== LOC_Os10g38700 – Glutathione S-transferase, Oryza sativa ==

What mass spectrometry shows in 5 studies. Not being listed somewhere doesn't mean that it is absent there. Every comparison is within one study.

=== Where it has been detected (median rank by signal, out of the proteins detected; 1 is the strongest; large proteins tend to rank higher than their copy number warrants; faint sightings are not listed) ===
- leaf: #330 of 2100 (4 studies, 190 to 600)
- leaf (Oryza sativa with Schizotetranychus oryzae): #230 of 510 (1 study)
- leaf (Oryza sativa with Magnaporthe oryzae): #510 of 2300 (1 study)
- shoot: #1200 of 4300 (1 study)
- shoot (Oryza sativa with Rhizoctonia solani): #1500 of 4300 (1 study)

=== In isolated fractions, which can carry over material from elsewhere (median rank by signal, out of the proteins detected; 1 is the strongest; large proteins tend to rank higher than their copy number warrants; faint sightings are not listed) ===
- shoot, extracellular vesicles: #710 of 3900 (1 study)
- shoot, extracellular vesicles (Oryza sativa with Rhizoctonia solani): #900 of 3300 (1 study)